# Chlamydomonas reinhardtii CHLRE_09g395600v5 Uncharacterized protein

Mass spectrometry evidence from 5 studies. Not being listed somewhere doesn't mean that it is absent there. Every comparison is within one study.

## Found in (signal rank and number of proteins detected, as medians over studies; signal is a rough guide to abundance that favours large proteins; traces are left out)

cultured cells | #2500 of 7100 (3 studies, 2400 to 3600)

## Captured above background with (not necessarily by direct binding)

HA-tagged uS3 pull-down (chloramphenicol) vs wild-type untagged control pull-down [anti-HA pull-downs from Chlamydomonas reinhardtii cells]: quantified only in uS3 chloramphenicol (n=3)
uL5c-HA pull-down vs untagged control, both at 25 °C [anti-HA pull-downs of plastid ribosomes (uL5c-HA) from Chlamydomonas reinhardtii CC-1690 cells vs anti-HA pull-downs from Chlamydomonas reinhardtii CC-1690 cells without HA-tagged protein]: quantified only in L5-HA 25C (n=3)
uL5c-HA pull-down vs untagged control, both after 15 min at 40 °C [anti-HA pull-downs of plastid ribosomes (uL5c-HA) from Chlamydomonas reinhardtii CC-1690 cells vs anti-HA pull-downs from Chlamydomonas reinhardtii CC-1690 cells without HA-tagged protein]: quantified only in L5-HA 15 min heat (n=3)